**Postsynaptic-density proximity labelling in layer 5 intratelencephalic neurons of mouse somatosensory cortex, compared with a no-ligase control**

An AAV carrying the biotin ligase TurboID fused to a postsynaptic-density targeting sequence was injected into the somatosensory cortex of Tlx3-Cre mice. In these mice, Cre-dependent expression is confined to layer 5 intratelencephalic (IT) neurons. After biotin was given, the labelled cortex was dissected and biotinylated proteins were captured on streptavidin. Control mice went through the same procedure without TurboID, so the comparison separates ligase-dependent labelling from proteins that stick to the beads.

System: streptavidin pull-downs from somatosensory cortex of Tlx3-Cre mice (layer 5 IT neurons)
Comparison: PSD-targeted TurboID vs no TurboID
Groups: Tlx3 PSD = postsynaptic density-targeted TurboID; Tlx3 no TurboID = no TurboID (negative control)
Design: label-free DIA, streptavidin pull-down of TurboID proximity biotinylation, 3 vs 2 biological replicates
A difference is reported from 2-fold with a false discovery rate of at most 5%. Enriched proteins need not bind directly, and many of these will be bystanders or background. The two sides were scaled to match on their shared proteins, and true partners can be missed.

Of 2407 proteins tested, 272 were enriched.

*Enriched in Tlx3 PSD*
gene_name	factor	replicates_agreeing
Shank2	180-fold	3/3
Syngap1	140-fold	3/3
Dlgap4	110-fold	3/3
Dlg4	110-fold	3/3
Dlgap1	83-fold	3/3
Dlg3	77-fold	3/3
Dlg2	53-fold	3/3
Grin2b	53-fold	3/3
Baiap2	53-fold	3/3
Grin2a	45-fold	3/3
Shank1	42-fold	3/3
Adgrb1	41-fold	3/3
Shank3	36-fold	3/3
Trim9	27-fold	3/3
Agfg1	25-fold	3/3
Iqsec2	24-fold	3/3
Dock3	21-fold	3/3
Eif4g2	21-fold	3/3
Anks1b	20-fold	3/3
Arhgap39	19-fold	3/3
Ctnnd2	19-fold	3/3
Gucy1a2	16-fold	3/3
Dlg1	16-fold	3/3
Arhgap32	14-fold	3/3
Shisa7	13-fold	3/3
Map1a	12-fold	3/3
Srcin1	12-fold	3/3
Plppr4	11-fold	3/3
Asap1	11-fold	3/3
Cyld	10-fold	3/3
Cacng8	9.9-fold	3/3
Synpo	9.6-fold	3/3
Cit	9.6-fold	3/3
Sipa1l1	9.6-fold	3/3
Mink1	8.4-fold	3/3
Zdhhc8	8.1-fold	3/3
Cct8	8-fold	3/3
Cacng3	7.4-fold	3/3
Cplx1	7.2-fold	3/3
Cacng2	7.2-fold	3/3
Ajm1	6.8-fold	3/3
Cyth2	6.8-fold	3/3
Tnik	6.4-fold	3/3
Dmtn	6.3-fold	3/3
Nebl	6.2-fold	3/3
Iqsec1	6.1-fold	3/3
Kalrn	6-fold	3/3
Tanc2	5.7-fold	3/3
Cpeb4	5.7-fold	3/3
Nlgn2	5.7-fold	3/3
Homer1	5.5-fold	3/3
Ablim1	5.5-fold	3/3
Kcna6	5.2-fold	3/3
Elmo2	4.8-fold	3/3
Adam22	4.8-fold	3/3
Frmpd4	4.8-fold	3/3
Sorcs1	4.8-fold	3/3
Dock4	4.8-fold	3/3
Git1	4.7-fold	3/3
Cttn	4.6-fold	3/3
Kcna2	4.6-fold	3/3
Alg10b	4.4-fold	3/3
Ddx3x	4.2-fold	3/3
Map2	4-fold	3/3
Iqsec3	3.9-fold	3/3
Eps15l1	3.8-fold	3/3
Gria2	3.8-fold	3/3
Plec	3.6-fold	3/3
Abi1	3.6-fold	3/3
Mon2	3.5-fold	3/3
Snap47	3.5-fold	3/3
Kcnma1	3.3-fold	3/3
Sec24b	3.3-fold	3/3
Gria1	3.3-fold	3/3
Neo1	3.2-fold	3/3
Clasp2	3.2-fold	3/3
Coro7	3.2-fold	3/3
Ubap2l	3.2-fold	3/3
Map6	3.2-fold	3/3
Grk2	3.2-fold	3/3
Sncb	3.1-fold	3/3
Map4k3	3.1-fold	3/3
Tenm1	3.1-fold	3/3
Pde12	3.1-fold	2/2
Mtmr1	3-fold	3/3
Ralb	3-fold	3/3
Arhgap35	3-fold	3/3
Kcna1	3-fold	3/3
Gspt1	2.9-fold	3/3
Picalm	2.9-fold	3/3
Pcdh1	2.9-fold	3/3
C1qc	2.9-fold	3/3
Myo6	2.9-fold	3/3
Ablim2	2.8-fold	3/3
Smap1	2.8-fold	3/3
Lrrtm1	2.8-fold	3/3
Gga3	2.7-fold	3/3
Slc4a1	2.7-fold	3/3
Pkp4	2.7-fold	3/3
Qars1	2.6-fold	3/3
Il1rapl1	2.6-fold	3/3
Arfgap2	2.6-fold	3/3
Robo2	2.6-fold	3/3
Gabra1	2.6-fold	3/3
Bsn	2.6-fold	3/3
C1qb	2.6-fold	3/3
Cep170b	2.5-fold	3/3
Psd	2.5-fold	3/3
Adgrl1	2.5-fold	3/3
Gspt2	2.4-fold	3/3
Rtn3	2.4-fold	3/3
Zdhhc5	2.4-fold	3/3
Exoc4	2.4-fold	3/3
Unc5a	2.4-fold	3/3
Itsn1	2.4-fold	3/3
Pclo	2.4-fold	3/3
Fbxo41	2.4-fold	3/3
Btbd8	2.4-fold	3/3
Caskin1	2.3-fold	3/3
Pcdh10	2.3-fold	3/3
Grm5	2.3-fold	3/3
Kcnab1	2.3-fold	3/3
Kcnd3	2.3-fold	3/3
Fry	2.3-fold	3/3
Oga	2.2-fold	3/3
Adcy1	2.2-fold	3/3
Kcnj3	2.2-fold	3/3
Nedd4l	2.2-fold	3/3
Tenm4	2.2-fold	3/3
Csnk1e	2.2-fold	3/3
Ncam1	2.2-fold	3/3
Lasp1	2.1-fold	3/3
Dgki	2.1-fold	3/3
Syndig1	2.1-fold	3/3
Gpr158	2.1-fold	3/3
Smap2	2.1-fold	3/3
Gprin1	2.1-fold	3/3
Upf1	2.1-fold	3/3
Abl2	2.1-fold	3/3
Ehbp1	2.1-fold	3/3
Hycc2	2.1-fold	3/3
Gabra3	2-fold	3/3
Ist1	2-fold	3/3
Yif1b	2-fold	3/3
Ctnna2	2-fold	3/3

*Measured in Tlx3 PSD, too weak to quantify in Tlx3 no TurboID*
gene	replicates_detected
Begain	3/3
Jcad	3/3
Elfn2	3/3
Shisa9	3/3
Ildr2	3/3
Frs3	3/3
Prickle2	3/3
Edc3	3/3
Adgra1	3/3
Slitrk5	3/3
Cc2d1a	3/3
Shisa6	3/3
Prickle1	3/3
Frmpd3	3/3
Lzts3	3/3
Sorbs1	3/3
Lrrtm2	3/3
Ppp1r16b	3/3
Lrrc4	3/3
Elfn1	3/3
Dab2ip	3/3
Magi1	3/3
Plekha6	3/3
Slitrk3	3/3
Fnbp1l	3/3
Nav3	3/3
Synrg	3/3
Lrrtm4	3/3
Ccdc120	3/3
Mlip	3/3
Tanc1	3/3
Tmem132b	3/3
Sipa1l3	3/3
Nyap2	3/3
Dvl1	3/3
Aatk	3/3
Irs2	3/3
Mb21d2	3/3
Exph5	3/3
Camsap2	3/3
Slitrk2	3/3
Cyth3	3/3
Enah	3/3
Neto1	3/3
Apc	3/3
Arc	3/3
Tnrc6b	3/3
Rasal2	3/3
Strada	3/3
Tamalin	3/3
Ntrk3	3/3
Rasgrf1	3/3
Tjp2	3/3
Prag1	3/3
Cyth1	3/3
Ajap1	3/3
Hunk	3/3
Vcpip1	3/3
Epb41l4b	3/3
Ccdc22	3/3
Neto2	3/3
Dok6	3/3
Cpeb2	3/3
Cxadr	3/3
Tdrp	3/3
Togaram1	3/3
Gigyf1	3/3
Pak5	3/3
Xrn1	3/3
Golga3	3/3
Ranbp2	3/3
Ahnak2	3/3
Rhot2	3/3
Magi3	3/3
Lmtk2	3/3
Il1rapl2	3/3
Arap2	3/3
Pcdh7	3/3
Gigyf2	3/3
Sh3rf1	3/3
C1qa	3/3
Sugp2	3/3
Zc3h12b	3/3
Nyap1	3/3
Nav1	3/3
Calcoco1	3/3
Ica1	3/3
Luzp1	3/3
Cep170	3/3
Kcnb2	3/3
Mib2	3/3
Smg7	3/3
Shtn1	3/3
Arhgap21	3/3
Pak2	3/3
Akap6	3/3
Cers1	3/3
Arhgap25	3/3
Vps37a	3/3
Jakmip1	3/3
Tdp2	3/3
Gprin3	3/3
Ncor2	3/3
Stim1	3/3
Asap2	3/3
Ddhd1	3/3
Igbp1	3/3
Nqo2	3/3
Fam117b	3/3
Pcdh9	3/3
Sphkap	3/3
Arhgef9	3/3
Lzts1	3/3
Flrt2	3/3
Cacna1i	3/3
Nlgn1	3/3
Dtx3	3/3
Znf365	3/3
Lsm11	3/3
Peak1	3/3
Mtmr6	3/3
Tbc1d8b	3/3
Pex5	3/3
Taok2	3/3
Fam110b	3/3
R3hdm2	3/3
Stox2	3/3

The most enriched proteins form the core excitatory postsynaptic scaffold: PSD-95 family members (Dlg1–4), SAPAP/Dlgap proteins, Shank1–3, SynGAP and the NMDA receptor subunits GluN2A and GluN2B. Because the control has no ligase, this enrichment includes labelling of general cytoplasmic neighbours as well as PSD-specific proteins.